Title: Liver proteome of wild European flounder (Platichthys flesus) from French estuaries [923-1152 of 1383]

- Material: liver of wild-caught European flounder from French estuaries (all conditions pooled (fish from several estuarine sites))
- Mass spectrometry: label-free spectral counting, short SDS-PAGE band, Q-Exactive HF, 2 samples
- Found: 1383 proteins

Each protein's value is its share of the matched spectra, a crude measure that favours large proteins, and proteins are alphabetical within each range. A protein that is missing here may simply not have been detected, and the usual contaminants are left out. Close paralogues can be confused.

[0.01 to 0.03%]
XP_019933602.1 (eukaryotic translation initiation factor 4H-like, partial); XP_019933623.1 (APOBEC1 complementation factor-like, partial); XP_019933793.1 (2,4-dienoyl-CoA reductase, mitochondrial-like, partial); XP_019933966.1 (proteasome subunit alpha type-4-like); XP_019934099.1 (sterol-4-alpha-carboxylate 3-dehydrogenase, decarboxylating); XP_019934154.1 (Golgi apparatus protein 1-like); XP_019934682.1 (calumenin); XP_019935326.1 (phosphorylase b kinase regulatory subunit beta); XP_019935630.1 (transmembrane 9 superfamily member 2-like isoform X2); XP_019935770.1 (plakophilin-3-like); XP_019935873.1 (cathepsin B-like); XP_019935944.1 (non-specific lipid-transfer protein-like); XP_019935972.1 (coatomer subunit epsilon); XP_019936060.1 (leucine-rich repeat-containing protein 40); XP_019936190.1 (epidermal growth factor receptor substrate 15); XP_019936243.1 (ras-related protein Rab-11B-like); XP_019936503.1 (cytoplasmic FMR1-interacting protein 1); XP_019936921.1 (elongation of very long chain fatty acids protein 1-like); XP_019936974.1 (kynurenine--oxoglutarate transaminase 3); XP_019937132.1 (small nuclear ribonucleoprotein Sm D3); XP_019937145.1 (betaine--homocysteine S-methyltransferase 1-like); XP_019937183.1 (protein AMBP-like isoform X1); XP_019937817.1 (short-chain specific acyl-CoA dehydrogenase, mitochondrial); XP_019937877.1 (phytanoyl-CoA dioxygenase domain-containing protein 1); XP_019937878.1 (far upstream element-binding protein 3 isoform X1); XP_019937904.1 (protein PRRC1); XP_019937967.1 (voltage-dependent anion-selective channel protein 2-like isoform X2); XP_019938084.1 (methylglutaconyl-CoA hydratase, mitochondrial); XP_019938212.1 (acyl-CoA desaturase-like); XP_019938219.1 (delta-1-pyrroline-5-carboxylate synthase-like isoform X1).
XP_019938298.1 (NHP2-like protein 1); XP_019938684.1 (alanyl-tRNA editing protein Aarsd1); XP_019938732.1 (protein phosphatase 1B-like isoform X1); XP_019938747.1 (ketimine reductase mu-crystallin); XP_019939044.1 (peptidyl-prolyl cis-trans isomerase A-like); XP_019939104.1 (ras-related protein Rab-5C-like); XP_019939305.1 (group XIIB secretory phospholipase A2-like protein); XP_019939508.1 (ubiquitin-conjugating enzyme E2 D2); XP_019939819.1 (cytosolic purine 5'-nucleotidase); XP_019940027.1 (xaa-Pro aminopeptidase 1 isoform X1); XP_019940672.1 (reticulon-1 isoform X1); XP_019940703.1 (apolipoprotein B-100-like); XP_019940829.1 (tryptophan--tRNA ligase, cytoplasmic); XP_019941117.1 (delta(14)-sterol reductase); XP_019941160.1 (WD repeat-containing protein 44); XP_019941239.1 (tripartite motif-containing protein 16-like); XP_019941369.1 (membrane-associated progesterone receptor component 1); XP_019941399.1 (protein transport protein Sec24A-like); XP_019941450.1 (O-acetyl-ADP-ribose deacetylase MACROD1 isoform X1); XP_019941542.1 (myb-binding protein 1A); XP_019941571.1 (adenylosuccinate synthetase isozyme 2-like); XP_019941798.1 (dihydrolipoyllysine-residue acetyltransferase component of pyruvate dehydrogenase complex, mitochondrial); XP_019941890.1 (sodium-coupled neutral amino acid transporter 3-like isoform X1); XP_019942157.1 (glutathione peroxidase 1-like); XP_019942200.1 (eukaryotic translation initiation factor 4B isoform X1); XP_019942293.1 (methylosome protein 50); XP_019942305.1 (retinol dehydrogenase 12-like); XP_019942456.1 (casein kinase II subunit alpha); XP_019942615.1 (exportin-2); XP_019942636.1 (probable aminopeptidase NPEPL1).
XP_019942661.1 (translocon-associated protein subunit alpha-like); XP_019942679.1 (keratin, type II cytoskeletal 8-like); XP_019942702.1 (acyl-CoA dehydrogenase family member 9, mitochondrial); XP_019942989.1 (thioredoxin domain-containing protein 5); XP_019943023.1 (mycophenolic acid acyl-glucuronide esterase, mitochondrial); XP_019943081.1 (regulator of microtubule dynamics protein 1); XP_019943277.1 (importin-4); XP_019943595.1 (neuroblast differentiation-associated protein AHNAK-like); XP_019944234.1 (nephrocystin-4 isoform X1); XP_019944372.1 (cadherin-23); XP_019944660.1 (canalicular multispecific organic anion transporter 1); XP_019944711.1 (glucose-6-phosphate 1-dehydrogenase-like); XP_019944719.1 (protein NLRC3-like); XP_019944736.1 (heat shock 70 kDa protein); XP_019944739.1 (ER membrane protein complex subunit 1 isoform X1); XP_019945297.1 (insulin-like growth factor 2 mRNA-binding protein 2); XP_019945309.1 (dnaJ homolog subfamily C member 3); XP_019945367.1 (histamine N-methyltransferase-like); XP_019945530.1 (UDP-glucose:glycoprotein glucosyltransferase 2 isoform X1); XP_019945563.1 (cytochrome c-b); XP_019945583.1 (cytoplasmic dynein 1 intermediate chain 2-like isoform X1); XP_019945615.1 (ATP-dependent 6-phosphofructokinase, liver type-like isoform X1); XP_019945788.1 (D-3-phosphoglycerate dehydrogenase); XP_019945809.1 (dehydrogenase/reductase SDR family member 9); XP_019945937.1 (asparagine synthetase [glutamine-hydrolyzing] isoform X1); XP_019945965.1 (programmed cell death 6-interacting protein); XP_019946082.1 (cytochrome c-a-like); XP_019946161.1 (protein argonaute-2); XP_019946227.1 (catenin beta-1-like isoform X1); XP_019946833.1 (derlin-1).
XP_019947287.1 (lamin-B receptor isoform X5); XP_019947331.1 (ATP-dependent RNA helicase DDX1); XP_019947337.1 (translocation protein SEC63 homolog); XP_019947462.1 (chloride intracellular channel protein 5-like); XP_019947567.1 (alpha-1-antitrypsin homolog); XP_019947766.1 (ADP-sugar pyrophosphatase); XP_019947774.1 (decorin-like); XP_019947867.1 (SEC23-interacting protein isoform X1); XP_019948048.1 (glycine N-acyltransferase-like protein 3 isoform X1); XP_019948264.1 (trypsin-3); XP_019948336.1 (persulfide dioxygenase ETHE1, mitochondrial); XP_019948502.1 (ubiquitin carboxyl-terminal hydrolase 5 isoform X1); XP_019948519.1 (probable 28S rRNA (cytosine(4447)-C(5))-methyltransferase); XP_019948693.1 (retinol-binding protein 5); XP_019948854.1 (alpha-1,3/1,6-mannosyltransferase ALG2); XP_019949339.1 (methionine aminopeptidase 2-like); XP_019949499.1 (ras-related protein Rab-35); XP_019949561.1 (chymotrypsin-like elastase family member 2A); XP_019949688.1 (band 3 anion exchange protein-like); XP_019949891.1 (LIM and SH3 domain protein 1); XP_019949944.1 (6-phosphogluconolactonase); XP_019950165.1 (glucosidase 2 subunit beta); XP_019950366.1 (coiled-coil domain-containing protein 47); XP_019950556.1 (clathrin heavy chain 1-like isoform X1); XP_019950617.1 (signal recognition particle receptor subunit alpha isoform X1); XP_019950815.1 (dipeptidyl peptidase 1); XP_019950820.1 (vacuole membrane protein 1-like); XP_019951406.1 (poly(rC)-binding protein 2-like); XP_019951421.1 (coatomer subunit zeta-1); XP_019951471.1 (biglycan).
XP_019951738.1 (probable ATP-dependent RNA helicase DDX23); XP_019952060.1 (filamin-B-like); XP_019952113.1 (copine-3-like); XP_019952437.1 (dynactin subunit 2 isoform X1); XP_019952461.1 (methionine--tRNA ligase, cytoplasmic); XP_019952778.1 (heat shock 70 kDa protein 4-like); XP_019952890.1 (voltage-dependent anion-selective channel protein 1); XP_019952912.1 (argininosuccinate lyase isoform X1); XP_019952937.1 (sorting nexin-12 isoform X1); XP_019952975.1 (translation initiation factor eIF-2B subunit delta); XP_019953146.1 (utrophin isoform X1); XP_019953218.1 (sorting nexin-9 isoform X1); XP_019953344.1 (squalene synthase); XP_019953691.1 (fermitin family homolog 2 isoform X1); XP_019953837.1 (adenylate kinase 4, mitochondrial); XP_019954330.1 (ubiquitin carboxyl-terminal hydrolase 10 isoform X1); XP_019954710.1 (N-acetylated-alpha-linked acidic dipeptidase-like protein); XP_019954998.1 (very-long-chain 3-oxoacyl-CoA reductase-B-like); XP_019955176.1 (collagen alpha-3(VI) chain-like); XP_019955350.1 (microsomal glutathione S-transferase 1); XP_019955721.1 (reticulon-3-like isoform X1); XP_019955757.1 (glycogen phosphorylase, muscle form); XP_019956329.1 (N-acetylserotonin O-methyltransferase-like protein isoform X2); XP_019956630.1 (pescadillo homolog); XP_019956735.1 (cytosol aminopeptidase); XP_019956790.1 (ras GTPase-activating protein-binding protein 2 isoform X1); XP_019956821.1 (inorganic pyrophosphatase 2, mitochondrial); XP_019956833.1 (general vesicular transport factor p115 isoform X3); XP_019956835.1 (programmed cell death protein 4-like); XP_019956972.1 (ATP-binding cassette sub-family D member 3).
XP_019957129.1 (protein ABHD14B isoform X1); XP_019957294.1 (cytochrome b-c1 complex subunit 2, mitochondrial-like); XP_019957433.1 (RNA-binding protein with serine-rich domain 1 isoform X1); XP_019957500.1 (nuclear transport factor 2-like); XP_019957593.1 (trypsin-like); XP_019957703.1 (CCR4-NOT transcription complex subunit 1 isoform X1); XP_019957939.1 (serine/threonine-protein phosphatase 6 catalytic subunit); XP_019958046.1 (heterogeneous nuclear ribonucleoprotein R isoform X1); XP_019958194.1 (actin-related protein 2/3 complex subunit 1A); XP_019958437.1 (transportin-2-like isoform X1); XP_019958530.1 (uncharacterized protein LOC109639482); XP_019958559.1 (cytoglobin-1-like); XP_019958637.1 (acid ceramidase); XP_019958863.1 (UMP-CMP kinase); XP_019958870.1 (dynein heavy chain 2, axonemal); XP_019959085.1 (adenine phosphoribosyltransferase); XP_019959318.1 (proteasome subunit beta type-2); XP_019959497.1 (eukaryotic translation initiation factor 3 subunit K isoform X1); XP_019959561.1 (ubiquitin-conjugating enzyme E2 L3); XP_019959610.1 (aspartate aminotransferase, cytoplasmic-like); XP_019959625.1 (aspartyl aminopeptidase); XP_019959933.1 (plectin-like isoform X1); XP_019959953.1 (NAD(P)H-hydrate epimerase); XP_019959965.1 (serine/arginine-rich splicing factor 4-like isoform X1); XP_019960341.1 (eukaryotic translation initiation factor 5 isoform X1); XP_019960343.1 (vacuolar protein sorting-associated protein 29 isoform X1); XP_019960566.1 (agmatinase, mitochondrial); XP_019960630.1 (serine/threonine-protein phosphatase 2B catalytic subunit alpha isoform-like isoform X1); XP_019960693.1 (delta-aminolevulinic acid dehydratase, partial); XP_019960708.1 (signal transducer and activator of transcription 1-alpha/beta-like isoform X1).
XP_019960980.1 (non-POU domain-containing octamer-binding protein-like); XP_019961122.1 (phospholipid-transporting ATPase IC-like); XP_019961123.1 (peroxisomal trans-2-enoyl-CoA reductase); XP_019961254.1 (annexin A2-A-like); XP_019961326.1 (uncharacterized protein LOC109641331, partial); XP_019961477.1 (sterol 26-hydroxylase, mitochondrial-like, partial); XP_019961531.1 (nuclear protein localization protein 4 homolog, partial); XP_019961561.1 (uncharacterized protein LOC109641517 isoform X2); XP_019962161.1 (reticulon-4 isoform X3); XP_019962255.1 (sorting nexin-2-like); XP_019962348.1 (probable low-specificity L-threonine aldolase 2); XP_019962483.1 (thromboxane-A synthase-like, partial); XP_019962544.1 (alpha-mannosidase 2-like); XP_019962635.1 (acyl-CoA synthetase family member 2, mitochondrial-like isoform X1); XP_019962738.1 (copine-1-like, partial); XP_019963127.1 (retinol dehydrogenase 11-like); XP_019963137.1 (ubiquitin carboxyl-terminal hydrolase isozyme L3); XP_019963142.1 (transcription factor BTF3 homolog 4); XP_019963211.1 (enoyl-CoA delta isomerase 1, mitochondrial); XP_019963636.1 (phenylalanine--tRNA ligase alpha subunit); XP_019963674.1 (mitochondrial carrier homolog 2); XP_019963781.1 (cold-inducible RNA-binding protein); XP_019964472.1 (heat shock protein 75 kDa, mitochondrial); XP_019964493.1 (plexin-B2-like, partial); XP_019964929.1 (enoyl-CoA delta isomerase 2, mitochondrial); XP_019965256.1 (echinoderm microtubule-associated protein-like 4, partial); XP_019965569.1 (KH domain-containing, RNA-binding, signal transduction-associated protein 1-like); XP_019965603.1 (RNA-binding protein 4.1-like); XP_019965646.1 (spectrin beta chain, non-erythrocytic 1-like, partial); XP_019966087.1 (cytochrome c1, heme protein, mitochondrial).
XP_019966094.1 (aconitate hydratase, mitochondrial-like, partial); XP_019966405.1 (purine nucleoside phosphorylase-like); XP_019966500.1 (ras-related protein ORAB-1); XP_019966831.1 (translocation protein SEC62); XP_019967111.1 (cullin-9-like, partial); XP_019967281.1 (protein arginine N-methyltransferase 5 isoform X1); XP_019967502.1 (cysteine--tRNA ligase, cytoplasmic, partial); XP_019967546.1 (26S proteasome non-ATPase regulatory subunit 11A); XP_019967915.1 (eukaryotic translation initiation factor 5B, partial); XP_019968067.1 (alanine aminotransferase 2-like); XP_019968081.1 (adipocyte plasma membrane-associated protein isoform X1); XP_019968297.1 (eukaryotic initiation factor 4A-III); XP_019968305.1 (UTP--glucose-1-phosphate uridylyltransferase-like); XP_019968909.1 (V-type proton ATPase subunit H isoform X1); XP_019969007.1 (protein kinase C and casein kinase II substrate protein 3-like, partial); XP_019969103.1 (UDP-glucuronosyltransferase-like); XP_019969171.1 (UDP-glucuronosyltransferase 2A1-like, partial); XP_019969451.1 (sulfite oxidase, mitochondrial, partial); XP_019969549.1 (spectrin beta chain, non-erythrocytic 1-like).

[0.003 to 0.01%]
XP_019963868.1 (low-density lipoprotein receptor, partial).